**Homo sapiens FEZ1 (Fasciculation and elongation protein zeta-1)**

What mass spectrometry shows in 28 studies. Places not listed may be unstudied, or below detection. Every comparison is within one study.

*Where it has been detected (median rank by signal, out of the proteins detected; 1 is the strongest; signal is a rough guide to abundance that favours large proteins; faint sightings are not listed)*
MAST109 cells: no. 2800 of 8700 (1 study)
Mast97 cells: no. 3400 of 8700 (1 study)
KCNR cells: no. 3900 of 8700 (1 study)
brain: no. 3200 of 5500 (2 studies, 3100 to 3300)
iPSC-derived neural cells: no. 4000 of 8300 (1 study)
iPSC-derived astrocytes (Homo sapiens with JC polyomavirus): no. 4000 of 7600 (1 study)
LGG275 astrocytoma cells: no. 3400 of 5300 (1 study)
substantia nigra: no. 3500 of 5200 (1 study)
iPSC-derived dopaminergic neurons: no. 4600 of 8800 (1 study)
telencephalic organoids: no. 3800 of 5900 (1 study)
cerebral organoids: no. 3900 of 6100 (1 study)
SH-SY5Y cells: no. 4800 of 8700 (1 study)
differentiated neural progenitor cells: no. 4100 of 5900 (1 study)
iPSC-derived neuronal cells: no. 4600 of 7600 (1 study)
iPSC-derived neurons: no. 4600 of 7500 (2 studies, 4000 to 5300)
HAP1 cells: no. 5100 of 8300 (2 studies, 4900 to 5300)
prefrontal cortex: no. 5400 of 8500 (1 study)

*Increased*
cortical organoids (IDMA medium) vs undifferentiated iPSCs — 10-week cortical organoids differentiated from human induced pluripotent stem cells vs human induced pluripotent stem cells (UCLiOO017-A-1 line) — quantified only in IDMA organoid (n=3)
MG132 vs DMSO in complete medium — human HEK293T cells — 2.3× (n=4)
MG132 vs DMSO in cysteine-free medium — human HEK293T cells — 1.8× (n=4)
day 2 vs day 0 of neuronal differentiation — H9 human embryonic stem cells differentiating into induced neurons by NGN2 induction — 1.4× (n=2)
day 7 of neuronal induction vs undifferentiated iPSCs — human iPSC-derived cells carrying doxycycline-inducible NGN2, cultured feeder-free — 1.9× (n=3)
day 14 of neuronal induction vs undifferentiated iPSCs — human iPSC-derived cells carrying doxycycline-inducible NGN2, cultured feeder-free — 2.6× (n=3)
squamous cell carcinoma vs adenocarcinoma — early-stage non-small cell lung cancer tumours — 1.3× (n=32)
day 3 vs day 0 of neuronal induction, 2D culture — human ReNcell neural stem cells differentiated into neurons — 1.7× (n=2)
day 8 vs day 0 of neuronal induction, 2D culture — human ReNcell neural stem cells differentiated into neurons — 2× (n=2)
day 18 vs day 0 of neuronal induction, 2D culture — human ReNcell neural stem cells differentiated into neurons — 2.1× (n=2)
day 18 vs day 0 of neuronal induction, 3D culture — human ReNcell neural stem cells differentiated into neurons — 1.4× (n=2)
FT671 vs DMSO, undifferentiated — human SH-SY5Y neuroblastoma cells — quantified only in Undiff FT671 (n=3)

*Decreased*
embryoid body differentiation vs undifferentiated stem cells — embryoid bodies differentiated from human H9 embryonic stem cells vs human H9 embryonic stem cells — 1.8× (n=3)
HSV-1 (MOI 0.1, 5 days) vs mock infection — human iPSC-derived (KOLF2.1J) neurons differentiated for 21 days — quantified only in mock 5 d (n=3)

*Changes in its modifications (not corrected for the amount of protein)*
S316 phosphorylation (Q99689): long-term estrogen-deprived (LTED) vs parental, both serum-starved and unstimulated — human MCF7 breast cancer cells — 6.1× higher (n=3)
S316 phosphorylation (Q99689): long-term estrogen-deprived (LTED) cells in their own estrogen-free medium vs parental cells in normal medium — human MCF7 breast cancer cells — 17× higher (n=3)
S58 phosphorylation (Q99689): 4 days vs 0 min of differentiation — human pluripotent stem cells differentiating into cerebral organoids — 1.5× lower (n=4)
S58 phosphorylation (Q99689): 8 days vs 0 min of differentiation — human pluripotent stem cells differentiating into cerebral organoids — 1.6× lower (n=4)
S58 phosphorylation (Q99689): 10 µM ALGERNON (72 h) vs untreated — human U251 glioblastoma cells — 1.7× lower (n=4)